Title: Mycolicibacterium smegmatis trxB, Thioredoxin reductase

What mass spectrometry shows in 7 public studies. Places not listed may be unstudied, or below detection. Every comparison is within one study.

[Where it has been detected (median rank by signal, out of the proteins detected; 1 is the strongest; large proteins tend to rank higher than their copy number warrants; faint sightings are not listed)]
• cultured cells: #330 of 3200 (6 studies, 130 to 900)

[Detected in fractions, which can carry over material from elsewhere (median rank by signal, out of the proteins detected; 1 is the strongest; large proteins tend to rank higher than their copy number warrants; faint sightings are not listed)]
• cultured cells, soluble fraction: #120 of 1600 (1 study)
• cultured cells, ribosomes: #550 of 3100 (1 study)